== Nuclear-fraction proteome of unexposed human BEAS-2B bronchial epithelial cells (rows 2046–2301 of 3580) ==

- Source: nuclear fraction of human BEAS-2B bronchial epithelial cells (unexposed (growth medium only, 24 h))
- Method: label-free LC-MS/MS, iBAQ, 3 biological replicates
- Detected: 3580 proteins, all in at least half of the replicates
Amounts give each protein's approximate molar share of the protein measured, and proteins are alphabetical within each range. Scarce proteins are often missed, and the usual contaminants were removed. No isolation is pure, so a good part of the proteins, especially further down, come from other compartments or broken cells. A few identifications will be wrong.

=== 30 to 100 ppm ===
- Acylamino-acid-releasing enzyme (APEH) — usual location: cytoplasm
- BET1 homolog (BET1) — usual location: endoplasmic reticulum and Golgi
- Serine/threonine-protein kinase MRCK beta (CDC42BPB) — usual location: cytoplasm and cell membrane
- NADH-cytochrome b5 reductase 1 (CYB5R1) — usual location: membrane
- Dynamin-1-like protein (DNM1L) — usual location: cytoplasm and cytosol
- Four and a half LIM domains protein 1 (FHL1) — usual location: cytoplasm and nucleus
- Aspartate aminotransferase, cytoplasmic (GOT1) — usual location: cytoplasm
- General transcription factor IIH subunit 3 (GTF2H3) — usual location: nucleus
- High mobility group protein 20A (HMG20A) — usual location: nucleus
- Krueppel-like factor 13 (KLF13) — usual location: nucleus
- RNA-binding protein NOB1 (NOB1) — usual location: nucleus
- Serine/threonine-protein phosphatase 2A 65 kDa regulatory subunit A beta isoform (PPP2R1B)
- DNA repair protein RAD51 homolog 1 (RAD51) — usual location: nucleus and cytoplasm
- Sperm-associated antigen 7 (SPAG7) — usual location: nucleus
- Transducin beta-like protein 2 (TBL2)
- Zinc fingers and homeoboxes protein 1 (ZHX1) — usual location: nucleus

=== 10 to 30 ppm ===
- AP2-associated protein kinase 1 (AAK1) — usual location: cell membrane and membrane
- L-aminoadipate-semialdehyde dehydrogenase-phosphopantetheinyl transferase (AASDHPPT) — usual location: cytoplasm and cytosol
- 3-ketoacyl-CoA thiolase, peroxisomal (ACAA1) — usual location: peroxisome
- Acyl-coenzyme A thioesterase 13 (ACOT13) — usual location: cytoplasm and cytosol
- Actin-related protein 10 (ACTR10) — usual location: cytoplasm and cytoskeleton
- S-adenosylhomocysteine hydrolase-like protein 1 (AHCYL1) — usual location: endoplasmic reticulum and cytoplasm
- Archaemetzincin-2 (AMZ2)
- AP-3 complex subunit delta-1 (AP3D1) — usual location: cytoplasm and Golgi
- Rho GTPase-activating protein 11A (ARHGAP11A) — usual location: nucleus
- Rho GTPase-activating protein 35 (ARHGAP35) — usual location: cytoplasm and cytoskeleton
- AT-rich interactive domain-containing protein 1B (ARID1B) — usual location: nucleus
- AT-rich interactive domain-containing protein 2 (ARID2) — usual location: nucleus
- ATPase family AAA domain-containing protein 3B (ATAD3B) — usual location: mitochondrion
- Activating transcription factor 7-interacting protein 1 (ATF7IP) — usual location: nucleus
- Ataxin-2 (ATXN2) — usual location: cytoplasm
- Ubiquitin carboxyl-terminal hydrolase BAP1 (BAP1) — usual location: cytoplasm and nucleus
- HMG box transcription factor BBX (BBX) — usual location: nucleus
- RecQ-like DNA helicase BLM (BLM) — usual location: nucleus
- Ribosome biogenesis protein BOP1 (BOP1) — usual location: nucleus and nucleolus
- Lys-63-specific deubiquitinase BRCC36 (BRCC3) — usual location: nucleus and cytoplasm
- Breast cancer metastasis-suppressor 1 (BRMS1) — usual location: nucleus and cytoplasm
- Breast cancer metastasis-suppressor 1-like protein (BRMS1L) — usual location: nucleus
- Caspase activity and apoptosis inhibitor 1 (CAAP1)
- Splicing factor Cactin (CACTIN) — usual location: nucleus and cytoplasm
- Peripheral plasma membrane protein CASK (CASK) — usual location: nucleus and cytoplasm
- Coiled-coil domain-containing protein 97 (CCDC97) — usual location: nucleus
- G2/mitotic-specific cyclin-B2 (CCNB2)
- CDK5 regulatory subunit-associated protein 3 (CDK5RAP3) — usual location: endoplasmic reticulum and cytoplasm
- Ceramide synthase 2 (CERS2) — usual location: endoplasmic reticulum
- Serine/threonine-protein kinase Chk1 (CHEK1) — usual location: nucleus and chromosome
- Calcineurin B homologous protein 1 (CHP1) — usual location: nucleus and cytoplasm
- Chromosome transmission fidelity protein 18 homolog (CHTF18) — usual location: nucleus
- Cytoskeleton-associated protein 2 (CKAP2) — usual location: cytoplasm and cytoskeleton
- Claudin domain-containing protein 1 (CLDND1) — usual location: cell junction and tight junction
- Protein canopy homolog 2 (CNPY2) — usual location: endoplasmic reticulum
- Protein canopy homolog 3 (CNPY3) — usual location: endoplasmic reticulum
- COP9 signalosome complex subunit 3 (COPS3) — usual location: cytoplasm and nucleus
- Adapter molecule crk (CRK) — usual location: cytoplasm and cell membrane
- Lipoamide acyltransferase component of branched-chain alpha-keto acid dehydrogenase complex, mitochondrial (DBT) — usual location: mitochondrion
- DDB1- and CUL4-associated factor 7 (DCAF7) — usual location: cytoplasm and nucleus
- ATP-dependent RNA helicase DDX51 (DDX51) — usual location: nucleus and nucleolus
- Diacylglycerol O-acyltransferase 1 (DGAT1) — usual location: endoplasmic reticulum
- Dihydrofolate reductase (DHFR) — usual location: mitochondrion and cytoplasm
- Dehydrogenase/reductase SDR family member 7B (DHRS7B) — usual location: endoplasmic reticulum
- ATP-dependent DNA/RNA helicase DHX36 (DHX36) — usual location: nucleus and cytoplasm
- Probable ATP-dependent RNA helicase DHX40 (DHX40)
- DnaJ homolog subfamily B member 6 (DNAJB6) — usual location: cytoplasm and perinuclear region
- Dual specificity protein phosphatase 23 (DUSP23) — usual location: cytoplasm and cytosol
- Protein ECT2 (ECT2) — usual location: nucleus and cytoplasm
- Eukaryotic translation elongation factor 1 epsilon-1 (EEF1E1) — usual location: cytoplasm and cytosol
- Histone-lysine N-methyltransferase EHMT1 (EHMT1) — usual location: nucleus and chromosome
- Eukaryotic translation initiation factor 4 gamma 3 (EIF4G3)
- Echinoderm microtubule-associated protein-like 4 (EML4) — usual location: cytoplasm and cytoskeleton
- Endoplasmic reticulum metallopeptidase 1 (ERMP1) — usual location: endoplasmic reticulum
- Steroid hormone receptor ERR1 (ESRRA) — usual location: nucleus and cytoplasm
- Electron transfer flavoprotein subunit alpha, mitochondrial (ETFA) — usual location: mitochondrion
- Exocyst complex component 3 (EXOC3) — usual location: cytoplasm and perinuclear region
- Exocyst complex component 5 (EXOC5) — usual location: cytoplasm and midbody
- Histone-lysine N-methyltransferase EZH2 (EZH2) — usual location: nucleus
- Acyl-CoA (8-3)-desaturase (FADS1) — usual location: endoplasmic reticulum and mitochondrion
- FAS-associated factor 2 (FAF2) — usual location: cytoplasm and lipid droplet
- F-box only protein 28 (FBXO28) — usual location: chromosome and centromere
- NADPH:adrenodoxin oxidoreductase, mitochondrial (FDXR) — usual location: mitochondrion
- Fructosamine-3-kinase (FN3K)
- Glycine--tRNA ligase (GARS1) — usual location: cytoplasm and cell projection
- Glutamate--cysteine ligase regulatory subunit (GCLM)
- Glutathione hydrolase 5 proenzyme (GGT5) — usual location: membrane
- Glutaminase kidney isoform, mitochondrial (GLS) — usual location: mitochondrion and cytoplasm
- Glutamate dehydrogenase 1, mitochondrial (GLUD1) — usual location: mitochondrion and endoplasmic reticulum
- Glucocorticoid modulatory element-binding protein 2 (GMEB2) — usual location: nucleus and cytoplasm
- Guanine nucleotide-binding protein subunit alpha-13 (GNA13) — usual location: cell membrane and melanosome
- Golgi integral membrane protein 4 (GOLIM4) — usual location: Golgi and endosome membrane
- Golgi phosphoprotein 3 (GOLPH3) — usual location: Golgi and mitochondrion
- Transcription initiation factor IIB (GTF2B) — usual location: nucleus and chromosome
- Huntingtin-interacting protein 1-related protein (HIP1R) — usual location: cytoplasm and perinuclear region
- HIRA-interacting protein 3 (HIRIP3) — usual location: nucleus
- HLA class I histocompatibility antigen, B alpha chain (HLA-B) — usual location: cell membrane and endoplasmic reticulum
- HLA class I histocompatibility antigen, C alpha chain (HLA-C) — usual location: cell membrane and endoplasmic reticulum
- Abasic site processing protein HMCES (HMCES) — usual location: chromosome
- HMG domain-containing protein 4 (HMGXB4) — usual location: nucleus
- Heat shock factor-binding protein 1 (HSBP1) — usual location: nucleus
- Cation-independent mannose-6-phosphate receptor (IGF2R) — usual location: Golgi and endosome membrane
- Inhibitor of growth protein 3 (ING3) — usual location: nucleus
- Importin-9 (IPO9) — usual location: cytoplasm and nucleus
- Integrin alpha-3 (ITGA3) — usual location: cell membrane and cell projection
- Kinesin-like protein KIF18B (KIF18B) — usual location: nucleus and cytoplasm
- Lethal(3)malignant brain tumor-like protein 3 (L3MBTL3) — usual location: nucleus
- Laminin subunit beta-1 (LAMB1) — usual location: secreted and extracellular space
- Leucine-rich repeat-containing protein 41 (LRRC41)
- Lanosterol synthase (LSS) — usual location: endoplasmic reticulum
- Leucine zipper transcription factor-like protein 1 (LZTFL1) — usual location: cytoplasm
- Mitochondrial assembly of ribosomal large subunit protein 1 (MALSU1) — usual location: mitochondrion
- Amine oxidase [flavin-containing] A (MAOA) — usual location: mitochondrion
- Dual specificity mitogen-activated protein kinase kinase 3 (MAP2K3)
- Mitogen-activated protein kinase kinase kinase kinase 4 (MAP4K4) — usual location: cytoplasm
- MAP7 domain-containing protein 3 (MAP7D3) — usual location: cytoplasm and cytoskeleton
- Methyl-CpG-binding domain protein 4 (MBD4) — usual location: nucleus
- Mitochondrial genome maintenance exonuclease 1 (MGME1) — usual location: mitochondrion
- Mixed lineage kinase domain-like protein (MLKL) — usual location: cytoplasm and cell membrane
- ATPase MORC2 (MORC2) — usual location: nucleus and cytoplasm
- Large ribosomal subunit protein uL15m (MRPL15) — usual location: mitochondrion
- Large ribosomal subunit protein bL28m (MRPL28) — usual location: mitochondrion
- Large ribosomal subunit protein mL39 (MRPL39) — usual location: mitochondrion
- Small ribosomal subunit protein mS22 (MRPS22) — usual location: mitochondrion
- Small ribosomal subunit protein mS31 (MRPS31) — usual location: mitochondrion
- Mitochondrial carrier homolog 1 (MTCH1) — usual location: mitochondrion
- Metaxin-1 (MTX1) — usual location: membrane and mitochondrion
- Myeloid-derived growth factor (MYDGF) — usual location: secreted and endoplasmic reticulum
- N-acetylneuraminate-9-phosphate synthase (NANS)
- Nuclear receptor corepressor 2 (NCOR2) — usual location: nucleus
- Nucleoporin NDC1 (NDC1) — usual location: nucleus and nuclear pore complex
- NADH dehydrogenase [ubiquinone] 1 alpha subcomplex subunit 13 (NDUFA13) — usual location: mitochondrion and nucleus
- NADH dehydrogenase [ubiquinone] iron-sulfur protein 4, mitochondrial (NDUFS4) — usual location: mitochondrion
- Adaptin ear-binding coat-associated protein 2 (NECAP2) — usual location: cytoplasmic vesicle and clathrin-coated vesicle membrane
- Nuclear factor related to kappa-B-binding protein (NFRKB) — usual location: nucleus
- Nipped-B-like protein (NIPBL) — usual location: nucleus and chromosome
- Nicotinamide N-methyltransferase (NNMT) — usual location: cytoplasm
- Nuclear receptor subfamily 2 group C member 1 (NR2C1) — usual location: nucleus and pml body
- RNA cytosine C(5)-methyltransferase NSUN2 (NSUN2) — usual location: nucleus and nucleolus
- N-terminal Xaa-Pro-Lys N-methyltransferase 1 (NTMT1) — usual location: nucleus
- Protein numb homolog (NUMB) — usual location: cell membrane and endosome membrane
- Origin recognition complex subunit 1 (ORC1) — usual location: nucleus
- Prolyl 3-hydroxylase 1 (P3H1) — usual location: endoplasmic reticulum and secreted
- Palladin (PALLD) — usual location: cytoplasm and cytoskeleton
- Protein PALS1 (PALS1) — usual location: Golgi and cell membrane
- Protein PALS2 (PALS2) — usual location: membrane
- Protein mono-ADP-ribosyltransferase PARP14 (PARP14) — usual location: nucleus and cytoplasm
- Pericentriolar material 1 protein (PCM1) — usual location: cytoplasm and cytoskeleton
- Pyruvate dehydrogenase protein X component, mitochondrial (PDHX) — usual location: mitochondrion
- Pyridoxal kinase (PDXK) — usual location: cytoplasm and cytosol
- PHD finger protein 23 (PHF23) — usual location: nucleus and cytoplasm
- D-3-phosphoglycerate dehydrogenase (PHGDH)
- Pleckstrin homology-like domain family B member 1 (PHLDB1)
- E3 SUMO-protein ligase PIAS4 (PIAS4) — usual location: nucleus and pml body
- GPI-anchor transamidase (PIGK) — usual location: endoplasmic reticulum
- Phosphatidylinositol 3-kinase catalytic subunit type 3 (PIK3C3) — usual location: midbody and late endosome
- Phosphatidylinositol 5-phosphate 4-kinase type-2 alpha (PIP4K2A) — usual location: cell membrane and nucleus
- Phosphatidylinositol 5-phosphate 4-kinase type-2 beta (PIP4K2B) — usual location: endoplasmic reticulum and cell membrane
- Phosphatidylinositol transfer protein beta isoform (PITPNB) — usual location: Golgi and endoplasmic reticulum
- Serine/threonine-protein kinase N2 (PKN2) — usual location: cytoplasm and nucleus
- Serine/threonine-protein kinase PLK1 (PLK1) — usual location: nucleus and chromosome
- Podocalyxin (PODXL) — usual location: apical cell membrane and cell projection
- Polymerase delta-interacting protein 2 (POLDIP2) — usual location: mitochondrion and nucleus
- Serum paraoxonase/arylesterase 2 (PON2) — usual location: membrane
- Ribonucleases P/MRP protein subunit POP1 (POP1) — usual location: nucleus and nucleolus
- Protein phosphatase 1 regulatory subunit 12C (PPP1R12C) — usual location: cytoplasm and cytoskeleton
- Protein phosphatase 1 regulatory subunit 21 (PPP1R21) — usual location: early endosome
- Protein phosphatase inhibitor 2 family member B (PPP1R2B/PPP1R2)
- Serine/threonine-protein phosphatase 2A 55 kDa regulatory subunit B alpha isoform (PPP2R2A)
- Serine/threonine-protein phosphatase 4 catalytic subunit (PPP4C) — usual location: cytoplasm and nucleus
- Endothelial protein C receptor (PROCR) — usual location: membrane
- Protein PRRC1 (PRRC1) — usual location: Golgi and cytoplasm
- Proteasome subunit beta type-7 (PSMB7) — usual location: cytoplasm and nucleus
- 26S proteasome non-ATPase regulatory subunit 14 (PSMD14)
- PSME3-interacting protein (PSME3IP1) — usual location: nucleus
- Proteasome assembly chaperone 2 (PSMG2) — usual location: nucleus
- Polypyrimidine tract-binding protein 3 (PTBP3)
- Focal adhesion kinase 1 (PTK2) — usual location: cell junction and focal adhesion
- Tyrosine-protein phosphatase non-receptor type 11 (PTPN11) — usual location: cytoplasm and nucleus
- Pumilio homolog 1 (PUM1) — usual location: cytoplasm and p-body
- Periodic tryptophan protein 1 homolog (PWP1) — usual location: nucleus and nucleolus
- Ras-related protein Rab-18 (RAB18) — usual location: endoplasmic reticulum and Golgi
- Ras-related protein Rab-35 (RAB35) — usual location: cell membrane and membrane
- Retinoic acid receptor gamma (RARG) — usual location: nucleus and cytoplasm
- Putative RNA-binding protein 15B (RBM15B) — usual location: nucleus and nucleoplasm
- RCC1-like G exchanging factor-like protein (RCC1L) — usual location: mitochondrion
- RNA-binding protein RO60 (RO60) — usual location: cytoplasm
- Ribosome production factor 2 homolog (RPF2) — usual location: nucleus and nucleolus
- Regulation of nuclear pre-mRNA domain-containing protein 1A (RPRD1A) — usual location: nucleus
- RING1 and YY1-binding protein (RYBP) — usual location: nucleus and cytoplasm
- Protein S100-A16 (S100A16) — usual location: nucleus and nucleolus
- SUMO-activating enzyme subunit 1 (SAE1) — usual location: nucleus
- Sorting and assembly machinery component 50 homolog (SAMM50) — usual location: mitochondrion and cytoplasm
- Histone deacetylase complex subunit SAP130 (SAP130) — usual location: nucleus
- Spliceosome associated factor 3, U4/U6 recycling protein (SART3) — usual location: nucleus and nucleoplasm
- Protein SCAF11 (SCAF11) — usual location: nucleus
- Stromal cell-derived factor 2-like protein 1 (SDF2L1) — usual location: endoplasmic reticulum
- Translocation protein SEC63 homolog (SEC63) — usual location: endoplasmic reticulum
- Serpin B6 (SERPINB6) — usual location: cytoplasm
- Actin-histidine N-methyltransferase (SETD3) — usual location: cytoplasm and nucleus
- Sphingosine-1-phosphate lyase 1 (SGPL1) — usual location: endoplasmic reticulum
- Kanadaptin (SLC4A1AP) — usual location: nucleus and cytoplasm
- SWI/SNF-related matrix-associated actin-dependent regulator of chromatin subfamily A member 2 (SMARCA2) — usual location: nucleus
- Structural maintenance of chromosomes protein 5 (SMC5) — usual location: nucleus and chromosome
- Sorting nexin-17 (SNX17) — usual location: cytoplasm and early endosome
- Protein SON (SON) — usual location: nucleus
- Proto-oncogene tyrosine-protein kinase Src (SRC) — usual location: cell membrane and mitochondrion
- Cohesin subunit SA-1 (STAG1) — usual location: nucleus and chromosome
- Serine/threonine-protein kinase 26 (STK26) — usual location: cytoplasm and Golgi
- Stathmin (STMN1) — usual location: cytoplasm and cytoskeleton
- Syntaxin-5 (STX5) — usual location: endoplasmic reticulum and Golgi
- Transcription elongation factor SPT6 (SUPT6H) — usual location: nucleus
- Transcriptional adapter 2-beta (TADA2B) — usual location: nucleus
- Transcriptional adapter 3 (TADA3) — usual location: nucleus
- Transcription initiation factor TFIID subunit 1 (TAF1/TAF1L) — usual location: nucleus
- Transcription initiation factor TFIID subunit 7 (TAF7) — usual location: nucleus
- Serine/threonine-protein kinase TAO1 (TAOK1) — usual location: cytoplasm
- TBC1 domain family member 10A (TBC1D10A) — usual location: cell projection and microvillus
- TBC1 domain family member 10B (TBC1D10B) — usual location: cytoplasm and cell membrane
- TBC1 domain family member 20 (TBC1D20) — usual location: membrane
- Transcription factor 12 (TCF12) — usual location: nucleus
- Mitochondrial import inner membrane translocase subunit Tim23 (TIMM23/TIMM23B) — usual location: mitochondrion
- Thymidine kinase, cytosolic (TK1) — usual location: cytoplasm
- Serine/threonine-protein kinase tousled-like 1 (TLK1) — usual location: nucleus
- Delta(14)-sterol reductase TM7SF2 (TM7SF2) — usual location: microsome membrane and endoplasmic reticulum
- Putative divalent cation/proton antiporter TMEM165 (TMEM165) — usual location: Golgi
- Thioredoxin-related transmembrane protein 2 (TMX2) — usual location: endoplasmic reticulum and mitochondrion
- Transportin-3 (TNPO3) — usual location: nucleus and cytoplasm
- DNA topoisomerase 2-binding protein 1 (TOPBP1) — usual location: nucleus and chromosome
- Translocating chain-associated membrane protein 2 (TRAM2) — usual location: membrane
- Pachytene checkpoint protein 2 homolog (TRIP13)
- Thyroid receptor-interacting protein 6 (TRIP6) — usual location: cytoplasm and cytoskeleton
- tRNA (guanine(27)-N(2))-dimethyltransferase (TRMT1L) — usual location: nucleus and nucleolus
- U5 small nuclear ribonucleoprotein TSSC4 (TSSC4) — usual location: nucleus and cytoplasm
- Gamma-tubulin complex component 3 (TUBGCP3) — usual location: cytoplasm and cytoskeleton
- Thioredoxin domain-containing protein 5 (TXNDC5) — usual location: endoplasmic reticulum
- Thioredoxin domain-containing protein 9 (TXNDC9) — usual location: cytoplasm and nucleus
- Ubiquitin-conjugating enzyme E2 S (UBE2S)
- Ubiquitin carboxyl-terminal hydrolase isozyme L3 (UCHL3) — usual location: cytoplasm
- Protein unc-45 homolog A (UNC45A) — usual location: cytoplasm and perinuclear region
- Vacuole membrane protein 1 (VMP1) — usual location: endoplasmic reticulum and cell membrane
- WW domain-binding protein 4 (WBP4) — usual location: nucleus
- WD repeat domain phosphoinositide-interacting protein 3 (WDR45B) — usual location: preautophagosomal structure and lysosome
- WD repeat-containing protein 48 (WDR48) — usual location: nucleus and cytoplasm
- WD repeat-containing protein 55 (WDR55) — usual location: nucleus and nucleolus
- WD repeat-containing protein 70 (WDR70)
- WD repeat-containing protein 76 (WDR76)
- Protein Wiz (WIZ) — usual location: nucleus
- Protein YIF1B (YIF1B) — usual location: endoplasmic reticulum and Golgi
- Zinc finger and BTB domain-containing protein 21 (ZBTB21) — usual location: nucleus
- Zinc finger CCCH domain-containing protein 13 (ZC3H13) — usual location: nucleus and nucleoplasm
- Zinc finger CCHC domain-containing protein 17 (ZCCHC17) — usual location: nucleus and nucleolus
- Zinc finger protein with KRAB and SCAN domains 1 (ZKSCAN1) — usual location: nucleus
- Zinc finger MYM-type protein 3 (ZMYM3) — usual location: nucleus
- Zinc finger protein 143 (ZNF143) — usual location: nucleus
- Zinc finger protein 24 (ZNF24) — usual location: nucleus
- Zinc finger protein 281 (ZNF281) — usual location: nucleus
- Zinc finger protein 512 (ZNF512) — usual location: nucleus
- E3 ubiquitin-protein ligase ZNF598 (ZNF598) — usual location: cytoplasm and cytosol
- Zinc finger protein 768 (ZNF768) — usual location: nucleus and chromosome